# Mus musculus Clec2h C-type lectin domain family 2 member H [Q8C1T8]

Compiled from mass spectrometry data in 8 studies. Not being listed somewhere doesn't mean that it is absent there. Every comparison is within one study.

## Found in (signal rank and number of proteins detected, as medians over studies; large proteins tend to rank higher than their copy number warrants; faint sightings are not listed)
- small intestine epithelium  rank 2600 of 4900 (1 study)
- ileum  rank 3800 of 6100 (1 study)
- small intestine  rank 4200 of 6900 (1 study)
- intestine  rank 5100 of 8000 (1 study)
- colon epithelial cells  rank 5100 of 7700 (1 study)

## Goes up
- EpCAM+ colonic epithelial cells sorted from distal colon of C57BL/6 mice | wild-type C. rodentium-attached cells (6 dpi) vs uninfected | 2.8x (n=3)
- EpCAM+ colonic epithelial cells sorted from distal colon of C57BL/6 mice | CRM12 C. rodentium-attached cells (6 dpi) vs uninfected | 3.1x (n=3)
- intestinal epithelial cells isolated from the colon of mice | wild-type Citrobacter rodentium infection vs uninfected | 1.4x (n=2)
- proximal colon of mice | treated vs untreated | 1.6x (n=8)
- small intestinal crypts of young mice | dietary restriction vs ad libitum feeding | 1.6x (n=4)